Nagpa, N-acetylglucosamine-1-phosphodiester alpha-N-acetylglucosaminidase in Rattus norvegicus

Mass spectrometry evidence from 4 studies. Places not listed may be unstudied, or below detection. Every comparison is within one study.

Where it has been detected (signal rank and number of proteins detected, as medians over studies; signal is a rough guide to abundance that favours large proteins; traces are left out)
- intestinal fluid	rank 320 of 480 (1 study)
- cultured neuronal cells	rank 4000 of 6300 (1 study)
- bone marrow mesenchymal stromal cells	rank 4500 of 7300 (1 study)

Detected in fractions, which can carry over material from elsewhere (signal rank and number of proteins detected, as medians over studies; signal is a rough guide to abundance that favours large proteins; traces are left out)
- L6 myoblasts, membranes	rank 1700 of 6200 (1 study)

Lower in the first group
- 3 days of differentiation vs undifferentiated myoblasts [membrane-enriched fraction of rat L6 myoblast cell line differentiated into myotubes]: 1.7-fold (n=3)
- 7-day myotubes vs undifferentiated myoblasts [membrane-enriched fraction of rat L6 myoblast cell line differentiated into myotubes]: 2.3-fold (n=3)